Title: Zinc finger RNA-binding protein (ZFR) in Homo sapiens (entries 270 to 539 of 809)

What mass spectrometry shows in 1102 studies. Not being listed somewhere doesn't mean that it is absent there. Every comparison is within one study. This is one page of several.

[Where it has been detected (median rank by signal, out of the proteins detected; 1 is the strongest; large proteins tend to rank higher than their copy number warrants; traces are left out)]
pluripotent stem cell-derived neurons | no. 1200 of 4100 (1 study)
SQ20B cells | no. 1100 of 3200 (1 study)
SK-MEL-147 cells | no. 1700 of 8000 (1 study)
Mast97 cells | no. 1800 of 8700 (1 study)
ME-1 cells | no. 1400 of 5800 (1 study)
BeWo b30 cells | no. 1200 of 4000 (1 study)
U251 cells | no. 1400 of 5400 (3 studies, 900 to 1800)
U-87 MG cells | no. 1700 of 7900 (2 studies, 1600 to 1800)
mesenchymal stem cells | no. 1600 of 6900 (2 studies, 1400 to 1800)
glioma stem cells | no. 1600 of 7000 (3 studies, 890 to 1700)
H1299 cells | no. 1600 of 7300 (3 studies, 1400 to 1900)
HaCaT cells | no. 1500 of 5800 (5 studies, 700 to 2900)
H460 cells | no. 1300 of 4800 (2 studies, 830 to 1800)
RD cells | no. 1700 of 7700 (2 studies, 1000 to 2400)
H9 embryonic stem cells | no. 1300 of 4600 (1 study)
NCI-H292 cells | no. 870 of 2000 (1 study)
PC-3 cells | no. 1500 of 5800 (10 studies, middle half 1200 to 1900)
iPS cells | no. 1100 of 3400 (5 studies, 640 to 2700)
HepG2 cells | no. 1500 of 6000 (20 studies, middle half 1300 to 1800)
Ewing sarcoma cells | no. 1700 of 7300 (1 study)
A673 cells | no. 1500 of 5900 (2 studies)
OCI-AML2 cells | no. 1400 of 5200 (2 studies)
NCI-H1975 cells | no. 1400 of 5500 (2 studies, 1300 to 1600)
NCI-H1650 cells | no. 1100 of 3300 (1 study)
Calu-3 cells (Homo sapiens with Severe acute respiratory syndrome coronavirus 2) | no. 1700 of 7400 (4 studies, 840 to 2500)
low-grade serous ovarian carcinoma cell lines | no. 1400 of 5500 (1 study)
LS1034 cells | no. 1700 of 7900 (1 study)
A431 cells | no. 1800 of 7900 (3 studies, 1500 to 2700)
OCI cells | no. 1100 of 2900 (1 study)
WPMY-1 cells | no. 1100 of 3100 (1 study)
pericytes | no. 1600 of 6500 (1 study)
HBLAK cells | no. 970 of 2400 (1 study)
22Rv1 cells | no. 1400 of 5100 (8 studies, middle half 940 to 2300)
liver sinusoidal endothelial cells | no. 1600 of 6800 (1 study)
RMG-1 cells | no. 1000 of 2500 (1 study)
WM-266-4 cells | no. 980 of 2500 (1 study)
cerebral organoids | no. 1500 of 5700 (8 studies, middle half 1200 to 2000)
A1847 cells | no. 1300 of 4400 (1 study)
endothelial cells | no. 1300 of 4300 (1 study)
iPSC-derived neurons | no. 1600 of 6800 (6 studies, 640 to 2900)
lentoid bodies | no. 1900 of 8700 (1 study)
OVCAR-8 cells | no. 1600 of 6000 (3 studies, 550 to 2800)
BxPC-3 cells | no. 1200 of 3300 (3 studies, 1100 to 1500)
KM12C cells | no. 1700 of 6800 (1 study)
lung adenocarcinoma cells | no. 1700 of 7100 (2 studies, 450 to 2900)
1411H cells | no. 920 of 2100 (1 study)
NCI-H2030 cells | no. 1500 of 5600 (2 studies, 910 to 2100)
JHOC-5 cells | no. 1700 of 6900 (2 studies, 1400 to 1900)
OV231 cells | no. 1700 of 7200 (1 study)
BT40 cells | no. 1400 of 4600 (1 study)
A375 cells | no. 1600 of 6000 (13 studies, middle half 810 to 1800)
PL-21 cells | no. 1500 of 5700 (1 study)
T2 cells | no. 1400 of 4700 (1 study)
ECRF24 cells | no. 1200 of 3300 (1 study)
iPSC-derived dopaminergic neurons | no. 1900 of 8800 (1 study)
BJ-5ta cells | no. 1600 of 6400 (1 study)
hESC-derived organoids | no. 1700 of 7200 (1 study)
glioblastoma stem cells | no. 1100 of 2900 (2 studies, 710 to 1500)
craniopharyngioma | no. 1200 of 3600 (1 study)
Caki-1 cells | no. 1200 of 3400 (1 study)
hTERT RPE-1 cells | no. 1700 of 7100 (3 studies, 810 to 2100)
EBC-1 cells | no. 1700 of 7100 (1 study)
midbrain organoids | no. 1400 of 4400 (2 studies, 1300 to 1400)
ACHN cells | no. 1200 of 3400 (1 study)
SCC61 cells | no. 1200 of 3300 (1 study)
peripheral blood mononuclear cells | no. 1600 of 6100 (4 studies, 1000 to 3600)
SW480 cells | no. 1700 of 6700 (8 studies, middle half 1200 to 2300)
H4 cells | no. 1500 of 5100 (1 study)
THP-1 macrophages | no. 1500 of 5500 (6 studies, 310 to 2500)
trophectoderm stem cells | no. 1100 of 3000 (1 study)
pericytes (Homo sapiens with Severe acute respiratory syndrome coronavirus 2) | no. 1700 of 6500 (1 study)
SH-SY5Y cells | no. 1800 of 7300 (14 studies, middle half 1100 to 2000)
A431/CCKBR cells | no. 1200 of 3500 (1 study)
EOL-1 cells | no. 1600 of 5900 (1 study)
NCI-H23 cells | no. 1500 of 5400 (2 studies, 1500 to 1600)
Huh1 cells | no. 1600 of 5900 (2 studies, 1500 to 1700)
skin tumor | no. 1700 of 6500 (1 study)
acute myeloid leukemia cells | no. 1400 of 4300 (1 study)
fibroblasts | no. 1700 of 6800 (5 studies, 890 to 2300)
EGI-1 cells | no. 1600 of 5800 (1 study)
AsPC-1 cells | no. 1300 of 4000 (3 studies, 770 to 1500)
DU145 cells | no. 1700 of 6200 (2 studies, 1600 to 1700)
SK-OV-3 cells | no. 1400 of 4400 (4 studies, 840 to 2100)
BPH1 cells | no. 850 of 1600 (1 study)
MV4-11 cells | no. 1700 of 6300 (6 studies, 1200 to 2700)
brain endothelial cells | no. 2000 of 8500 (1 study)
PSN1 cells | no. 2000 of 8900 (1 study)
pericytes (Homo sapiens with Human immunodeficiency virus 1 with Severe acute respiratory syndrome coronavirus 2) | no. 1700 of 6500 (1 study)
lung endothelial cells | no. 2000 of 8500 (1 study)
stem cell-derived cardiomyocyte aggregates | no. 1400 of 4000 (1 study)
glioblastoma primary cells | no. 1200 of 3200 (1 study)
OVCAR-3 cells | no. 2000 of 8700 (2 studies, 1900 to 2100)
cancer-associated fibroblasts | no. 1800 of 6700 (2 studies, 1500 to 2100)
pleura | no. 1600 of 5500 (1 study)
BT-20 cells | no. 1700 of 6000 (2 studies, 660 to 2700)
astrocytes (Homo sapiens with Severe acute respiratory syndrome coronavirus 2) | no. 1600 of 5600 (1 study)
kidney endothelial cells | no. 2000 of 8500 (1 study)
KARPAS-45 cells | no. 1300 of 3400 (1 study)
Caki-2 cells | no. 1300 of 3300 (1 study)
H441 cells | no. 1900 of 7600 (3 studies, 1300 to 2400)
ALL-SIL cells | no. 1300 of 3300 (1 study)
RERF-LC-KJ cells | no. 1300 of 3300 (1 study)
astrocytes | no. 1700 of 5600 (1 study)
U937 cells | no. 1600 of 5400 (6 studies, 580 to 2300)
LPS141 cells | no. 1800 of 6600 (1 study)
MM.1S cells | no. 1700 of 5600 (8 studies, middle half 1200 to 2300)
KM12SM cells | no. 1800 of 6700 (1 study)
HFF-1 cells (Homo sapiens with Human betaherpesvirus 5) | no. 1600 of 5100 (1 study)
A375R cells | no. 1700 of 5600 (1 study)
MCF-7 cells | no. 1600 of 4800 (28 studies, middle half 1300 to 2400)
VCaP cells | no. 1800 of 6300 (2 studies, 1500 to 2000)
CD4+CCR6+ T cells | no. 1600 of 5000 (1 study)
Ramos cells | no. 1500 of 4500 (5 studies, 590 to 1600)
blood neutrophils | no. 1500 of 4100 (5 studies, 350 to 3000)
K562 cells | no. 1800 of 6000 (22 studies, middle half 970 to 2100)
MKL-1 cells (Homo sapiens with Merkel cell polyomavirus) | no. 1400 of 3900 (1 study)
HEK293A cells | no. 1500 of 4400 (1 study)
NCI-H838 cells | no. 1300 of 3100 (1 study)
143B cells | no. 1600 of 4500 (1 study)
HFFF2 cells (Homo sapiens with Human betaherpesvirus 5) | no. 1900 of 6800 (1 study)
cardiac endothelial cells | no. 2200 of 8400 (1 study)
iPSC-derived cardiomyocytes | no. 1800 of 6000 (7 studies, 770 to 3900)
liver endothelial cells | no. 2200 of 8400 (1 study)
Burkitt lymphoma tumor | no. 1600 of 4900 (1 study)
hepatic stellate cells | no. 1900 of 6400 (1 study)
HD-MB03 cells | no. 1600 of 4300 (2 studies, 1500 to 1600)
HSC-6 cells | no. 1400 of 3200 (1 study)
endothelial colony forming cells | no. 2200 of 8300 (1 study)
Ishikawa cells | no. 1700 of 5400 (2 studies, 1400 to 2100)
AML cells | no. 1800 of 5800 (4 studies, 580 to 1900)
EA.hy926 cells | no. 2100 of 7900 (2 studies, 1600 to 2600)
pancreatic duct-like organoids | no. 1700 of 5200 (2 studies, 1400 to 2000)
iPSC-derived astrocytes | no. 2000 of 6800 (4 studies, 1100 to 3700)
LS174T cells | no. 1700 of 4700 (2 studies, 1300 to 2000)
pancreas | no. 1800 of 5400 (4 studies, 1100 to 2700)
A2780 cells | no. 2100 of 7300 (3 studies, 2000 to 2200)
hCMEC/D3 cells | no. 1800 of 5500 (2 studies, 1700 to 1900)
Jurkat cells | no. 1900 of 6200 (17 studies, middle half 1200 to 2200)
ACH-3P cells | no. 1200 of 2600 (1 study)
DLD-1 cells | no. 1500 of 3800 (9 studies, middle half 1300 to 1600)
GAMG cells | no. 2000 of 7000 (2 studies, 1300 to 2800)
NUGC cells | no. 1200 of 2200 (1 study)
iPSC-derived myoblasts | no. 1900 of 5700 (1 study)
dermal fibroblasts | no. 1900 of 5800 (7 studies, 900 to 3600)
HPNE cells | no. 1700 of 4900 (1 study)
synovial membrane | no. 2100 of 7000 (1 study)
MCF7-TR cells | no. 890 of 1300 (1 study)
AML blasts | no. 1900 of 5800 (2 studies, 1500 to 2300)
bladder cancer cell lines | no. 1800 of 4900 (1 study)
neuroblastoma cells | no. 1300 of 2700 (2 studies, 840 to 1800)
T24 cells | no. 1900 of 5700 (3 studies, 960 to 2900)
blood outgrowth endothelial cells | no. 2300 of 8300 (1 study)
HFE cells | no. 1000 of 1700 (1 study)
SUP-T1 cells | no. 1400 of 3100 (1 study)
induced regulatory T cells | no. 1500 of 3500 (1 study)
pancreatic tumor | no. 2300 of 8200 (2 studies, 2100 to 2500)
CHP-212 cells | no. 1100 of 1900 (1 study)
ABC-1 cells | no. 1500 of 3300 (1 study)
OE33 cells | no. 1700 of 4600 (2 studies, 1600 to 1800)
colorectal cancer organoids | no. 2000 of 6200 (3 studies, 1200 to 2100)
SUIT-2.028 cells | no. 1100 of 1700 (1 study)
imBMEP-A cells | no. 1500 of 3500 (1 study)
MEG-01 cells | no. 2200 of 7300 (2 studies, 1900 to 2500)
LNCaP-abl cells | no. 1100 of 1900 (1 study)
epithelial cells | no. 1400 of 2900 (1 study)
synovial fibroblasts | no. 2000 of 6000 (1 study)
HCT-15 cells | no. 2000 of 5900 (2 studies, 820 to 3100)
CHLA-266 cells | no. 1300 of 2700 (1 study)
lymphoma cell lines | no. 2500 of 9100 (1 study)
92-1 cells | no. 1400 of 2900 (1 study)
iPSC-derived midbrain progenitor cells | no. 2100 of 6700 (1 study)
AMO-1 cells | no. 1600 of 3900 (2 studies, 730 to 2500)
DAOY cells | no. 2000 of 5900 (2 studies, 780 to 3200)
LNCaP cells | no. 2000 of 6000 (7 studies, 570 to 2800)
NIH:OVCAR-3 cells | no. 1800 of 4900 (1 study)
MKN cells | no. 1200 of 2200 (1 study)
MOLM-13 cells | no. 1800 of 4800 (4 studies, 1400 to 3000)
melanoma | no. 2200 of 7300 (3 studies, 1800 to 2800)
HUVEC | no. 2100 of 6300 (6 studies, 1000 to 2900)
UPMD2 cells | no. 1500 of 3200 (1 study)
SeAx cells | no. 1500 of 3500 (1 study)
granulosa cells | no. 1800 of 4600 (3 studies, 1300 to 2800)
kidney organoids | no. 1600 of 3800 (2 studies, 1500 to 1700)
differentiated neural progenitor cells | no. 2000 of 5900 (1 study)
SK-MEL-239 cells | no. 1800 of 4700 (1 study)
RCC4 cells | no. 2100 of 6300 (1 study)
metastatic pancreatic ductal adenocarcinoma tumor | no. 2200 of 7000 (1 study)
umbilical vein endothelial cells | no. 2000 of 5600 (4 studies, 1100 to 2200)
SaOS-2 cells | no. 2000 of 5400 (2 studies, 910 to 3000)
ES-2 cells | no. 1800 of 4800 (1 study)
RPMI-8226 cells | no. 2100 of 6200 (2 studies, 1500 to 2700)
naive T cells | no. 2000 of 5400 (1 study)
IMR-90 cells | no. 2300 of 7500 (1 study)
BE(2)-C cells | no. 2000 of 5400 (2 studies, 1500 to 2400)
iPSC-derived podocytes | no. 1600 of 3400 (1 study)
prefrontal cortex | no. 2500 of 8500 (1 study)
HPDE cells | no. 1400 of 2500 (1 study)
breast tumor | no. 1800 of 4400 (6 studies, 1600 to 2800)
NCI-H660 cells | no. 2600 of 9500 (1 study)
LGG275 astrocytoma cells | no. 2000 of 5300 (1 study)
CD8+ T cells | no. 1400 of 2600 (1 study)
pheochromocytoma cells | no. 1600 of 3600 (1 study)
glioblastoma cells | no. 2200 of 6800 (4 studies, 510 to 4000)
mobilized peripheral blood CD34+ cells | no. 2500 of 8300 (1 study)
RPTEC/TERT1 cells | no. 1600 of 3300 (2 studies, 1400 to 1800)
SKM-1 cells | no. 2100 of 6000 (1 study)
SW1463 cells | no. 2500 of 8600 (1 study)
ovarian tumor | no. 2400 of 7300 (3 studies, 1300 to 2500)
brainstem organoids | no. 1500 of 3000 (1 study)
NCH82 cells | no. 1400 of 2600 (1 study)
leukemic stem/progenitor cells | no. 2400 of 7800 (1 study)
lung | no. 2400 of 7300 (4 studies, 1500 to 3400)
aortic endothelial cells | no. 2200 of 6100 (2 studies, 2000 to 2300)
anterior lens capsule | no. 2000 of 5500 (1 study)
PEO1 cells | no. 2200 of 6300 (1 study)
MNT-1 cells | no. 2100 of 5800 (2 studies, 2000 to 2200)
OV81.2 cells | no. 2400 of 7200 (1 study)
H1944 cells | no. 1400 of 2700 (1 study)
CD8+ CAR-T cells | no. 2200 of 6400 (1 study)
memory T cells | no. 2100 of 5500 (1 study)
PL45 cells | no. 1400 of 2500 (1 study)
bone marrow mesenchymal stromal cells | no. 2000 of 4800 (2 studies, 1700 to 2200)
HepAD38 cells | no. 1900 of 4400 (1 study)
HBEC3-KT cells | no. 1900 of 4600 (1 study)
olfactory neuroepithelial cells | no. 1500 of 2900 (1 study)
hippocampal graft (Homo sapiens with Mus musculus) | no. 2500 of 7600 (1 study)
LUHMES cells | no. 2000 of 4700 (2 studies, 1700 to 2200)
activated CD4+ T cells | no. 1700 of 3400 (1 study)
IGROV1 cells | no. 2100 of 5200 (1 study)
A549-ACE2 cells (Homo sapiens with Severe acute respiratory syndrome-related coronavirus) | no. 2200 of 5700 (1 study)
honeycomb cyst airway | no. 1700 of 3500 (1 study)
lymphoblastoid cells | no. 1700 of 3600 (2 studies, 1500 to 1900)
ChiPS4 cells | no. 1800 of 3900 (1 study)
THP-1 cells (Homo sapiens with Mycobacterium marinum) | no. 1600 of 3100 (1 study)
KURAMOCHI cells | no. 2100 of 5100 (1 study)
SK-MEL-2 cells | no. 2300 of 6600 (1 study)
SUIT-2 cells | no. 1400 of 2500 (1 study)
AGS cells | no. 2100 of 5300 (3 studies, 1900 to 2600)
AC16 cells | no. 2300 of 6500 (2 studies, 1700 to 3000)
podocytes | no. 1600 of 2900 (1 study)
HFF-1 cells | no. 2100 of 5400 (3 studies, 1500 to 2200)
N/TERT keratinocytes | no. 2000 of 4700 (1 study)
Hs 766T cells | no. 1500 of 2700 (1 study)
cartilage chondrocytes | no. 1600 of 3100 (1 study)
macrophages | no. 1800 of 3900 (1 study)
coronary artery smooth muscle cells | no. 1900 of 4000 (1 study)
thymus | no. 1600 of 3100 (1 study)
prostate cancer organoids | no. 2500 of 7100 (1 study)
CA1 region of hippocampus | no. 2200 of 5300 (1 study)
HGEK-16 gingival keratinocytes (Homo sapiens with Aggregatibacter actinomycetemcomitans) | no. 1700 of 3300 (1 study)
MelJuSo cells | no. 2100 of 5000 (2 studies, 880 to 3400)
CD34+ bone marrow cells | no. 1900 of 4100 (1 study)
RPE1 cells | no. 1800 of 3800 (4 studies, 1200 to 2500)
kidney tubulointerstitium | no. 2500 of 6800 (1 study)
coronary artery endothelial cells | no. 2100 of 4800 (1 study)
iPSC-derived endothelial cells | no. 2500 of 6700 (1 study)
lung tumor | no. 2400 of 6600 (3 studies, 1000 to 2900)
Purkinje cells | no. 1700 of 3400 (1 study)
CaOV3 cells | no. 2100 of 5000 (1 study)
Capan-2 cells | no. 1800 of 3700 (2 studies, 1600 to 2000)
H4 neuroglioma cells | no. 1800 of 3500 (1 study)
enteroids | no. 2400 of 6300 (1 study)
LN-229 cells | no. 1600 of 2900 (1 study)
HPAF-II cells | no. 1900 of 3800 (2 studies, 1700 to 2100)
skin | no. 2200 of 5200 (3 studies, 910 to 3000)
pancreatic cancer cell lines | no. 1800 of 3500 (1 study)
prostate tumor orthograft (Homo sapiens with Mus musculus) | no. 1700 of 3000 (1 study)
iPSC-derived cardiomyocyte differentiation culture | no. 2000 of 4400 (1 study)
skin fibroblasts | no. 2000 of 4400 (7 studies, 610 to 5000)
hepatocytes | no. 2100 of 4800 (4 studies, 1700 to 2900)